Ribonucleoside-diphosphate reductase (Rrm1), Cricetulus griseus

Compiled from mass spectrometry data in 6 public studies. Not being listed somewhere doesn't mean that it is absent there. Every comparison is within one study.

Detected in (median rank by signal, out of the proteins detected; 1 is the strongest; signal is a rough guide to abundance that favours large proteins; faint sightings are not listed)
CHO-K1 cells — rank 550 of 3000 (5 studies, 330 to 1500)
CHO cells — rank 630 of 1100 (1 study)
CHO-K1GS cells — rank 2000 of 4700 (1 study)

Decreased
non-antibody-producing CHO-K1GS cells grown in shake-flask culture | stationary phase (168 h) vs exponential growth phase (96 h) | quantified only in Exponential (n=4)